== Shprh – E3 ubiquitin-protein ligase SHPRH in Mus musculus ==

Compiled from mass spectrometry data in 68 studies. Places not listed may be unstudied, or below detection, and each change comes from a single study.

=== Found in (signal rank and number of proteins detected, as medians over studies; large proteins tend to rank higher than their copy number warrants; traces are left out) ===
* kidney tubules — rank 1500 of 6600 (1 study)
* primary neurons — rank 2800 of 9200 (1 study)
* lineage-negative bone marrow cells — rank 2100 of 4000 (1 study)
* blood progenitor cells — rank 3300 of 8300 (1 study)
* naive CD4+ T cells — rank 2400 of 4200 (2 studies, 2200 to 2600)
* embryo head — rank 3400 of 7400 (1 study)
* embryonic stem cells — rank 3400 of 7200 (5 studies, 2300 to 5100)
* glomeruli — rank 4000 of 9700 (1 study)
* spermatocytes — rank 3500 of 7000 (1 study)
* forebrain excitatory neurons — rank 2900 of 4700 (1 study)
* Th2 cells — rank 3600 of 7200 (2 studies, 3100 to 4000)
* microglia — rank 3600 of 7200 (2 studies, 3100 to 4200)
* hippocampus — rank 3900 of 8400 (1 study)
* cortical neurons (Mus musculus with West Nile virus) — rank 3000 of 4800 (1 study)
* B cells — rank 3900 of 7000 (2 studies, 3200 to 4500)
* spinal cord macrophages — rank 4300 of 8400 (1 study)
* NSC-34 cells — rank 3800 of 6300 (1 study)
* Th17 cells — rank 3700 of 6000 (1 study)
* Neuro-2a cells — rank 4300 of 7200 (2 studies, 3800 to 4700)
* Hepa 1-6 cells — rank 4500 of 7800 (1 study)
* cortical neurons — rank 3800 of 5400 (3 studies, 2500 to 4700)
* B16-F10 cells — rank 4400 of 7400 (1 study)
* CD8+ T cells — rank 4400 of 7300 (4 studies, 4300 to 5100)
* brain — rank 5100 of 9400 (3 studies, 3000 to 5600)
* T cells — rank 4500 of 7400 (1 study)
* forebrain — rank 4600 of 7600 (1 study)
* IMG microglial cells — rank 4900 of 8300 (1 study)
* tenocytes — rank 4300 of 6200 (1 study)
* round spermatids — rank 4600 of 7000 (1 study)
* CD4+ T cells — rank 4700 of 7100 (3 studies, 4400 to 4800)
* pluripotent stem cells — rank 4700 of 7000 (1 study)
* anterior presomitic mesoderm — rank 5100 of 7500 (1 study)
* embryonic fibroblasts — rank 5200 of 7700 (3 studies, 4700 to 5500)
* somites — rank 5200 of 7500 (1 study)
* podocytes — rank 5100 of 7400 (1 study)
* hepatoma cells — rank 5700 of 8600 (1 study)
* kidney glomerulus — rank 5900 of 8800 (1 study)
* striatum — rank 6000 of 8800 (1 study)
* kidney — rank 7000 of 11000 (1 study)

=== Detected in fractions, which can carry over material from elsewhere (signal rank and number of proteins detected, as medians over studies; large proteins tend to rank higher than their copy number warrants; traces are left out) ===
* brain, pericentric heterochromatin — rank 810 of 2800 (1 study)
* embryonic stem cells, chromatin — rank 2300 of 7900 (1 study)

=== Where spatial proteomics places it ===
* mitochondrion — liver
* nuclear chromatin — E14TG2a cells
* chromatin — E14TG2a cells

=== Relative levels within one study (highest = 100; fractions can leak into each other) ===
* fractions of neural stem cells: nucleus 100, whole 27, cytosol 10

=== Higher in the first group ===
* 24 h starvation vs untreated [cultured Kras-driven mouse cancer cells (PMXS vector control line)]: 1.3× (n=3)
* CYLD-deficient vs wild-type, day 4 of reprogramming [mouse embryonic fibroblasts and early iPSC colonies during reprogramming with Yamanaka factors]: 2.3× (n=3)

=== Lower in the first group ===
* anti-CD40 (40 h) vs naive [B cells purified from lymph nodes of adult C57BL/6 mice]: 2.5× (n=3)
* anti-IgM (40 h) vs naive [B cells purified from lymph nodes of adult C57BL/6 mice]: 2.4× (n=3)
* anti-IgM + anti-CD40 (40 h) vs naive [B cells purified from lymph nodes of adult C57BL/6 mice]: 1.8× (n=3)
* anti-IgM + anti-CD40 + IL-4 (40 h) vs naive [B cells purified from lymph nodes of adult C57BL/6 mice]: 1.5× (n=3)
* Compound 27 Elovl1 inhibitor (7 days) vs vehicle [membrane fraction of bone marrow cells from INR leukemic mice co-cultured with bone marrow endothelial cells]: 2.4× (n=3)
* DSS colitis day 80 vs healthy [decellularized extracellular matrix of colon from mice]: 2.4× (n=5)
* 72 h vs 0 h [mouse embryonic stem cell-derived gastruloids]: 1.8× (n=3)
* 6-AN/Cys@ZIF-8 (24 h) vs untreated [mouse Hepa1-6 hepatoma cells]: 2.6× (n=4)
* 4 weeks vs 1 week of age [kidney of C57BL/6J mice]: 1.6× (n=10)
* IRE1 knockout vs wild type [murine T cells]: 1.6× (n=3)

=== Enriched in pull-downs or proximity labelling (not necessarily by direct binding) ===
* Klf2 pull-down vs control pull-down [nuclear extracts of mouse embryonic stem cells incubated with beads]: 2.1× (n=2, technical repeats)
* Mta2-GFP pull-down vs untagged control pull-down [anti-GFP pull-downs from nuclear extracts of mouse E14 embryonic stem cells]: quantified only in Mta2 bait (n=3, technical repeats)
* MBD1 MBD reader-BASU pull-down vs nuclear BASU alone [streptavidin pull-downs of nuclear lysates from mouse embryonic stem cells expressing BASU-tagged constructs]: 5.3× (n=4)

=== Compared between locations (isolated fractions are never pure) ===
* nucleus vs whole cell input [mouse neural stem cells]: 3.7× higher (n=4)
* nucleus vs cytosol [mouse neural stem cells]: 9.8× higher (n=4)

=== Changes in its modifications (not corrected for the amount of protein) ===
* S259 phosphorylation (Q7TPQ3): chronic insulin vs untreated, both insulin-stimulated [mouse 3T3-L1 adipocytes differentiated in culture]: 1.6× lower (n=4)